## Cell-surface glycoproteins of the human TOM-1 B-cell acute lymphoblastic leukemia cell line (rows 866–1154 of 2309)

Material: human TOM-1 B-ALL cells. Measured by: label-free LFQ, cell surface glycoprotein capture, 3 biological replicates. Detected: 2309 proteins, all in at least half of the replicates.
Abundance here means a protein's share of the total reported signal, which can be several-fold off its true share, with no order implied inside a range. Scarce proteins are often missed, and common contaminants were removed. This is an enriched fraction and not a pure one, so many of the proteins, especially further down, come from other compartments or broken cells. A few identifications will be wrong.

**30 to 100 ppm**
• ABCC5
• ABCF1
• ACOT9
• ACSS1
• ACTR2
• ACTR3
• ADCY7
• AHCY
• AHSA1
• AIMP1
• AIMP2
• ALDH5A1
• ANXA11
• AP2A1
• AP2B1
• AP3B1
• AP3D1
• APP
• ARAF
• ARCN1
• ARF4
• ARHGDIB
• ARL1
• ARPC4
• ASAH1
• ATP5PB
• ATP5PO
• ATP6V0A2
• ATXN2L
• BTK
• CACHD1
• CACYBP
• CALM1
• CCDC47
• CCDC51
• CD63
• CD96
• CDC42
• CDC5L
• CDH2
• CDK5
• CEBPZ
• CHAMP1
• CHCHD3
• CHID1
• CKAP5
• CLEC11A
• CLIC1
• CLPTM1L
• CNNM2
• COPG2
• CORO1C
• COX5B
• CPNE1
• CPNE3
• CS
• CSK
• CSRP2
• CTCF
• CTSD
• CYFIP1
• DAGLB
• DCK
• DDR1
• DDX1
• DDX10
• DDX18
• DDX46
• DDX54
• DGLUCY
• DHX30
• DIAPH1
• DIMT1
• DLD
• DNAJA2
• DNAJC11
• DPM1
• DPP7
• EEF1B2
• EEF1D
• EFR3A
• EHD1
• EHD4
• EIF3D
• EIF3E
• EIF3I
• EIF4A3
• EIF5A/EIF5A2/EIF5AL1
• ELOC
• ELOVL5
• EMILIN1
• EPB41L2
• F2RL3
• FAF2
• FARSB
• FAS
• FBLL1
• FCGR2A
• FERMT3
• FSCN1
• FTH1
• FUBP1
• GAR1
• GARS1
• GATAD2B
• GLS
• GLYR1
• GNAI1
• GNAI3
• GNAS
• GNB2
• HADH
• HDAC2
• HEATR1
• HIBCH
• HK1
• HLA-DMB
• HLA-F
• HM13
• HNRNPH3
• HNRNPR
• HSP90AB2P
• HSPH1
• HYAL2
• IARS2
• IL6ST
• IPO5
• IPO7
• ITFG1
• ITM2B
• KIAA2013
• LAMP2
• LAX1
• LDHA
• LDHB
• LGALS1
• LONP1
• LRP4
• LRRC59
• MAIP1
• MAP1S
• MAP4K4
• MAPRE2
• MESD
• MGAT1
• MGAT2
• MLEC
• MPP1
• MRPL16
• MRPS22
• MYADM
• MYO1G
• NAP1L1
• NCAPD2
• NCAPH
• NDRG3
• NDUFB10
• NDUFS2
• NDUFS4
• NDUFV1
• NIPBL
• NIPSNAP2
• NLRX1
• NME1
• NOL9
• NOP2
• NR3C1
• NTPCR
• NUP107
• NUP98
• OAS2
• OSBPL8
• OXCT1
• OXSR1
• P2RY11
• PA2G4
• PBRM1
• PCID2
• PDXDC1/PDXDC2P
• PFKM
• PHF6
• PI4KA
• PIGK
• PLXNA3
• POGZ
• POLR2A
• POLR2B
• PPA1
• PPIP5K2
• PPP2R2A
• PRKD2
• PRMT1
• PRMT5
• PSMC1
• PSMC3
• PSMC6
• PSME1
• PTDSS1
• PUF60
• QARS1
• QSOX2
• RAB11B/RAB11A
• RAB27A
• RAB34
• RAC1
• RALY
• RBBP7
• RBM15
• RCC2
• RFC3
• RHOA
• RHOT2
• RPL23A
• RPL35
• RPL7L1
• RPS5
• RRP12
• RRP1B
• RSL1D1
• RTN4
• RTN4RL2
• RUNX1
• S100A9
• SCAMP1
• SCCPDH
• SDF2L1
• SDHA
• SEC16A
• SEC31A
• SF3B2
• SF3B6
• SFN
• SFXN3
• SLC23A2
• SLC25A10
• SLC25A13
• SLC26A2
• SLC29A2
• SLC2A9
• SMCHD1
• SMPD4
• SNRNP70
• SORT1
• SPCS3
• SPPL2B
• SRPRB
• SRSF11
• SRSF3
• SRSF7
• SSBP1
• SSR4
• SSRP1
• STAT5A
• STIP1
• STK39
• STXBP3
• SUGP2
• TAPBP
• TARS1
• TBC1D5
• TCOF1
• TENM4
• TEX10
• THOC2
• TIMM44
• TKT
• TMEM263
• TMEM43
• TNFRSF10B
• TNFRSF1B
• TNPO1
• TNPO3
• TOR1AIP1
• TRIM25
• TUBA1A
• TUBG1/TUBG2
• U2SURP
• UFL1
• UHRF1
• UNC45A
• UQCRFS1/UQCRFS1P1
• USP7
• UXS1
• XPO5
• XRN2
• YTHDF2
• YY1
• ZNF22
• ZNF326